HEL-S-43 – Protein S100, Homo sapiens [V9HWH9]

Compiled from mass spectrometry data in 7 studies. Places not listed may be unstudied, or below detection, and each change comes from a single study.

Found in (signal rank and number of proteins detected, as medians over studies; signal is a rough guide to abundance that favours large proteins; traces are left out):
coronary artery smooth muscle cells | rank 56 of 3600 (2 studies, 47 to 65)
mitral valve | rank 220 of 780 (1 study)
craniopharyngioma | rank 570 of 5300 (1 study)
AML cells | rank 3300 of 5700 (1 study)

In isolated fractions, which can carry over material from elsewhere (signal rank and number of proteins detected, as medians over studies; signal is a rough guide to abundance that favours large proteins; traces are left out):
monocyte-derived macrophages, cell surface | rank 160 of 890 (1 study)
Man-13 embryonic stem cells, culture medium | rank 320 of 2300 (1 study)